== BT_1578 – Putative metal dependent hydrolase, Bacteroides thetaiotaomicron ==

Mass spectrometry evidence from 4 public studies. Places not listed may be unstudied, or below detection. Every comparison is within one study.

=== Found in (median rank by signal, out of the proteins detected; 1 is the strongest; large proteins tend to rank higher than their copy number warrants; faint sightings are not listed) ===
* cultured cells  #980 of 1900 (4 studies, 810 to 1000)
* cultured cells (Bacteroides thetaiotaomicron with Agathobacter rectalis)  #1000 of 2000 (1 study)

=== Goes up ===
* egg-white protein vs yeast protein as sole carbon source [Bacteroides thetaiotaomicron VPI-5482 cultures in minimal medium]: 2.8x (n=4)
* BT1221 (G6PDH) deletion vs wild type [whole cells of Bacteroides thetaiotaomicron VPI-5482]: 3.1x (n=6)
* rokA (glucokinase) deletion vs wild type [whole cells of Bacteroides thetaiotaomicron VPI-5482]: 2.3x (n=5)
* rokA deletion in ppGpp0 background vs ppGpp0 alone [whole cells of Bacteroides thetaiotaomicron VPI-5482]: 1.7x (n=6)

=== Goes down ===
* yeast protein vs glucose as sole carbon source [Bacteroides thetaiotaomicron VPI-5482 cultures in minimal medium]: 3.2x (n=3)